**Mrp5, Multidrug resistance protein 5, isoform E in Drosophila melanogaster**

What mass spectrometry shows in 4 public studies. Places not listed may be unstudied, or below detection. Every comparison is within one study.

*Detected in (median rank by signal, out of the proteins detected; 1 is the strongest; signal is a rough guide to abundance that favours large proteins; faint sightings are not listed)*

larva [#1400 of 5100 (2 studies, 1100 to 1600)]
prepupa [#3500 of 6900 (1 study)]
testis [#3200 of 5700 (1 study)]

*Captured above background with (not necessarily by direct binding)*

active TurboID-Rab2 Q65L vs inactive TurboID-Rab2 S20N — streptavidin pull-downs of biotinylated proteins from flies with pan-neuronal expression of TurboID-Rab2 — 2.8× (n=4)